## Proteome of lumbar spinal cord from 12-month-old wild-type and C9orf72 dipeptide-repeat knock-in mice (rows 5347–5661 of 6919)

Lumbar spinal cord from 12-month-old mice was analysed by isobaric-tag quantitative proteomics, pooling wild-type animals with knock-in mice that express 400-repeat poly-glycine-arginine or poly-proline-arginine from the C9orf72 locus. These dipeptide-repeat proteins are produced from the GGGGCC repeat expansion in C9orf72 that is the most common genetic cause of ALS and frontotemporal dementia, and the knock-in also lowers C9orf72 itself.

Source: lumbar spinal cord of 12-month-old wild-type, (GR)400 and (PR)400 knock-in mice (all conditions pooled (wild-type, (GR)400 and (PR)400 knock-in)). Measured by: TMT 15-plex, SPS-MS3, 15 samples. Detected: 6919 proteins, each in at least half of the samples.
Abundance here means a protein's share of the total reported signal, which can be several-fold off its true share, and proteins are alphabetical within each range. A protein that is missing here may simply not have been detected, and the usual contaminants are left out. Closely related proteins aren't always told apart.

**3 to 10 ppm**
- Abcc1 [O35379]
- Abcd1 [P48410]
- Acsm5 [Q8BGA8]
- Acvr1 [P37172]
- Adamts12 [Q811B3]
- Adhfe1 [Q8R0N6]
- Afap1 [Q80YS6]
- Ag2 [Q3UPL5]
- Agt [P11859]
- Anapc7 [Q9WVM3]
- Antkmt [Q501J2]
- Antxr1 [Q9CZ52]
- Apbb1ip [Q8R5A3]
- Arap2 [Q8BZ05]
- Arl1 [P61211]
- Arl6ip4 [Q9JM93]
- Asb13 [Q8VBX0]
- Aspm [Q8CJ27]
- Atp2a1 [Q8R429]
- Atp9b [P98195]
- Aven [Q9D9K3]
- Bax [Q07813]
- Bet1 [O35623]
- Bnip3 [O55003]
- Brinp1 [Q920P3]
- Cacul1 [Q8R0X2]
- Cck [P09240]
- Ccsap [Q8QZT2]
- Cd109 [Q8R422]
- Cdr2 [P97817]
- Cfap410 [Q8C6G1]
- Cggbp1 [Q8BHG9]
- Ciao3 [Q7TMW6]
- Clcn5 [Q9WVD4]
- Cnot7 [Q60809]
- Cnr1 [P47746]
- Cntf [P51642]
- Cntn6 [Q9JMB8]
- Coa6 [Q8BGD8]
- Cog3 [Q8CI04]
- Commd2 [Q8BXC6]
- Cox20 [Q9D7J4]
- Crybg3 [Q80W49]
- Cstf1 [Q99LC2]
- Cstf2t [Q8C7E9]
- Cstpp1 [Q8BHR8]
- Ctsh [P49935]
- Ctu2 [Q3U308]
- Custos [Q3UY34]
- Dab2 [P98078]
- Dad1 [P61804]
- Dbr1 [Q923B1]
- Dda1 [Q9D9Z5]
- Ddx47 [Q9CWX9]
- Ddx50 [Q99MJ9]
- Dmac2 [Q9D7K5]
- Dop1a [Q8BL99]
- Dpy19l1 [A6X919]
- Dtx3l [Q3UIR3]
- Ece1 [Q4PZA2]
- Ednrb [P48302]
- Eeig1 [Q78T81]
- Ei24 [Q61070]
- Eif1ad [Q3THJ3]
- Eif5a2 [Q8BGY2]
- Elac2 [Q80Y81]
- Eloa [Q8CB77]
- Enpp5 [Q9EQG7]
- Eogt [Q8BYW9]
- Epm2a [Q9WUA5]
- Erbb4 [Q61527]
- Esam [Q925F2]
- Exd2 [Q8VEG4]
- Exoc6 [Q8R313]
- Exosc2 [Q8VBV3]
- Exosc5 [Q9CRA8]
- F12 [Q80YC5]
- Fam168a [Q8BGZ2]
- Fam241b [Q9D882]
- Fars2 [Q99M01]
- Fbxo4 [Q8CHQ0]
- Fbxo42 [Q6PDJ6]
- Fbxo6 [Q9QZN4]
- Fbxw11/Btrc [Q5SRY7]
- Fcgrt [Q61559]
- Fgd4 [Q91ZT5]
- Fkbp10 [Q61576]
- Fndc3a [Q8BX90]
- Foxo3 [Q9WVH4]
- Frzb [P97401]
- Gabra5 [Q8BHJ7]
- Gas2l1 [Q8JZP9]
- Gcc1 [Q9D4H2]
- Gdap2 [Q9DBL2]
- Gga2 [Q6P5E6]
- Glra3 [Q91XP5]
- Gorab [Q8BRM2]
- Gpatch11 [Q3UFS4]
- Gpx3 [P46412]
- Grid2 [Q61625]
- Grk3 [Q3UYH7]
- Grm4 [Q68EF4]
- Gstm6 [O35660]
- Gtf2f2 [Q8R0A0]
- Gtf3c1 [Q8K284]
- Hcn4 [O70507]
- Hp [Q61646]
- Hspa13 [Q8BM72]
- Idnk [Q8R0J8]
- Ifngr1 [P15261]
- Ift122 [Q6NWV3]
- Ift172 [Q6VH22]
- Igf1r [Q60751]
- Igfbp7 [Q61581]
- Ikbkb [O88351]
- Inmt [P40936]
- Inpp4b [Q6P1Y8]
- Inpp5k [Q8C5L6]
- Inppl1 [Q6P549]
- Ints3 [Q7TPD0]
- Irak1 [Q62406]
- Isg20l2 [Q3U1G5]
- Ivns1abp [Q920Q8]
- Iws1 [Q8C1D8]
- Kcnb1 [Q03717]
- Kcnj3 [P63250]
- Kcnn3 [P58391]
- Kctd10 [Q922M3]
- Kit [P05532]
- Lama3 [Q61789]
- Ldlrap1 [Q8C142]
- Lgals9 [O08573]
- Limd2 [Q8BGB5]
- Lims2 [Q91XD2]
- Lipa [Q9Z0M5]
- Lmln [Q8BMN4]
- Lpar1 [P61793]
- Lrrc20 [Q8CI70]
- Lrrc8b [Q5DU41]
- Lyrm1 [Q9CQB7]
- Magee1 [Q6PCZ4]
- Man2b1 [O09159]
- Map2k5 [Q9WVS7]
- Matn2 [O08746]
- Mcmbp [Q8R3C0]
- Minar1 [Q8K3V7]
- Mob1b [Q8BPB0]
- Mob3b [Q8VE04]
- Morf4l1 [P60762]
- Mpv17l2 [Q8VIK2]
- Mpzl1 [Q3TEW6]
- Mrfap1 [Q9CQL7]
- Mrpl21 [Q9D1N9]
- Mrpl38 [Q8K2M0]
- Mrpl57 [Q9CQF8]
- Mrpl58 [Q8R035]
- Mrps17 [Q9CQE3]
- Msh2 [P43247]
- Mtif3 [Q9CZD5]
- Myh1 [Q5SX40]
- N4bp1 [Q6A037]
- Nasp [Q99MD9]
- Ncbp1 [Q3UYV9]
- Ncoa1 [P70365]
- Nelfb [Q8C4Y3]
- Nhp2 [Q9CRB2]
- Nle1 [Q8VEJ4]
- Nmd3 [Q99L48]
- Nmnat3 [Q99JR6]
- Nol7 [Q9D7Z3]
- Notch2 [O35516]
- Nptxr [Q99J85]
- Nrp2 [O35375]
- Nsun4 [Q9CZ57]
- Ntmt1 [Q8R2U4]
- Nudt13 [Q8JZU0]
- Nudt14 [Q9D142]
- Nup35 [Q8R4R6]
- Nup62 [Q63850]
- Nyap1 [Q6PFX7]
- Oard1 [Q8R5F3]
- Orai2 [Q8BH10]
- Oxa1l [Q8BGA9]
- P03987 (Ig gamma-3 chain C region)
- P0C913 (Overexpressed in colon carcinoma 1 protein homolog)
- Pabpn1 [Q8CCS6]
- Pak5 [Q8C015]
- Papln [Q9EPX2]
- Papss2 [O88428]
- Parp4 [E9PYK3]
- Pde10a [Q8CA95]
- Pdia5 [Q921X9]
- Pdpn [Q62011]
- Pecam1 [Q08481]
- Pes1 [Q9EQ61]
- Pf4 [Q9Z126]
- Phkg1 [P07934]
- Pitpnm3 [Q3UHE1]
- Pla2g4a [P47713]
- Plekhb2 [Q9QZC7]
- Plscr4 [P58196]
- Podxl2 [Q8CAE9]
- Polr2c [P97760]
- Ppfibp1 [Q8C8U0]
- Ppie [Q9QZH3]
- Ppil3 [Q9D6L8]
- Ppp1r8 [Q8R3G1]
- Ppp3cc [P48455]
- Ppp4c [P97470]
- Prkab1 [Q9R078]
- Prmt7 [Q922X9]
- Prp4k [Q61136]
- Psd [Q5DTT2]
- Psme3 [P61290]
- Ptprg [Q05909]
- Ptprm [P28828]
- Ptprt [Q99M80]
- Q9D7E4 (UPF0449 protein C19orf25 homolog)
- Rab3d [P35276]
- Rab3ip [Q68EF0]
- Rabif [Q91X96]
- Ralgps1 [A2AR50]
- Rassf5 [Q5EBH1]
- Rbfox1 [Q9JJ43]
- Rbl2 [Q64700]
- Rc3h1 [Q4VGL6]
- Rcn3 [Q8BH97]
- Reln [Q60841]
- Retreg1 [Q8VE91]
- Ric3 [Q8BPM6]
- Rnf170 [Q8CBG9]
- Rnf7 [Q9WTZ1]
- Rpf2 [Q9JJ80]
- Rprd2 [Q6NXI6]
- Rsrc1 [Q9DBU6]
- Rwdd2a [Q9D9S3]
- S1pr1 [O08530]
- S1pr5 [Q91X56]
- Samd4b [Q80XS6]
- Sap30bp [Q02614]
- Sc5d [O88822]
- Scamp2 [Q9ERN0]
- Sdhaf2 [Q8C6I2]
- Secisbp2l [Q6A098]
- Sh2d5 [Q8JZW5]
- Shoc2 [O88520]
- Shpk [Q9D5J6]
- Slc13a3 [Q91Y63]
- Slc15a2 [Q9ES07]
- Slc25a32 [Q8BMG8]
- Slc25a44 [Q8BGF9]
- Slc6a13 [P31649]
- Slc6a8 [Q8VBW1]
- Slc7a10 [P63115]
- Slitrk2 [Q810C0]
- Smarcd3 [Q6P9Z1]
- Smg6 [P61406]
- Snx13 [Q6PHS6]
- Spata13 [Q5DU57]
- Spg21 [Q9CQC8]
- Spryd7 [Q3TFQ1]
- Ssh2 [Q5SW75]
- Stat2 [Q9WVL2]
- Strada [Q3UUJ4]
- Sugct [Q7TNE1]
- Supt4h1b/Supt4h1a [Q9Z199]
- Svop [Q8BFT9]
- Synpo2 [Q91YE8]
- Sytl5 [Q80T23]
- Tbc1d7 [Q9D0K0]
- Tfip11 [Q9ERA6]
- Th [P24529]
- Thoc5 [Q8BKT7]
- Timm10b [Q9WV96]
- Tmem120a [Q8C1E7]
- Tmem177 [Q8BPE4]
- Tmem205 [Q91XE8]
- Tmem230 [Q8CIB6]
- Tmem260 [Q8BMD6]
- Tmem63a [Q91YT8]
- Tmlhe [Q91ZE0]
- Tnfaip8l3 [Q3TBL6]
- Tpcn1 [Q9EQJ0]
- Trabd [Q99JY4]
- Traf2 [P39429]
- Trappc5 [Q9CQA1]
- Trim25 [Q61510]
- Triobp [Q99KW3]
- Trmt5 [Q9D0C4]
- Tssc4 [Q9JHE7]
- Tstd3 [Q9D0B5]
- Ttc39a [A2ACP1]
- Tulp4 [Q9JIL5]
- Ubr5 [Q80TP3]
- Ulk1 [O70405]
- Unc119 [Q9Z2R6]
- Usp30 [Q3UN04]
- Usp39 [Q3TIX9]
- Usp53 [P15975]
- Vamp8 [O70404]
- Vwa7 [Q9JHA8]
- Wdr19 [Q3UGF1]
- Wdr20 [Q9D5R2]
- Wdr45b [Q9CR39]
- Wnk3 [Q80XP9]
- Xrn1 [P97789]
- Yod1 [Q8CB27]
- Zbtb20 [Q8K0L9]
- Zdhhc17 [Q80TN5]
- Zfyve16 [Q80U44]
- Zmat2 [Q9CPW7]
- Zmat3 [O54836]
- Zmiz1/Zmiz2 [Q6P1E1]
- Znf428 [Q8C1M2]
- Zyg11b [Q3UFS0]